Arabidopsis thaliana UBC27 (Ubiquitin-conjugating enzyme E2 27) [Q9FI61]

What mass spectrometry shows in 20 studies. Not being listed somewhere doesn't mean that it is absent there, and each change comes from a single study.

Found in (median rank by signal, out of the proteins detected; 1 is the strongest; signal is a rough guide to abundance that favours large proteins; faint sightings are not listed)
• cell suspension culture [no. 1600 of 4800 (1 study)]
• root [no. 1900 of 6200 (2 studies, 650 to 3100)]
• seedling [no. 2300 of 5400 (9 studies, middle half 2200 to 3100)]
• whole plant [no. 3000 of 8500 (2 studies, 2900 to 3000)]
• cultured cells [no. 2700 of 5100 (2 studies, 1700 to 3600)]
• leaf [no. 2500 of 3600 (2 studies, 1900 to 3000)]
• seed [no. 5400 of 7800 (1 study)]

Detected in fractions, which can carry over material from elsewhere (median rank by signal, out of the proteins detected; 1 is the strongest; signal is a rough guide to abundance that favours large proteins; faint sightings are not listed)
• cell suspension culture, soluble fraction [no. 1300 of 6000 (1 study)]

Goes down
• 72 h white light vs 0 h (etiolated) — whole seedlings of Arabidopsis thaliana Col-0 grown 3 days in the dark — 2x (n=3)
• carbon starvation vs control with carbon — Arabidopsis thaliana Col-0 plants — 1.5x (n=4)
• carbon starvation vs control with carbon, in atg5 knockout — Arabidopsis thaliana plants — 3.1x (n=4)

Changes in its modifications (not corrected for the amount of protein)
• K132 ubiquitination (K-ε-GG) (Q9FI61): dexamethasone (10 µM, 6 h, VND7 induction) vs mock, in VND7-VP16-GR line — 10-day-old Arabidopsis thaliana seedlings — 1.6x lower (n=4)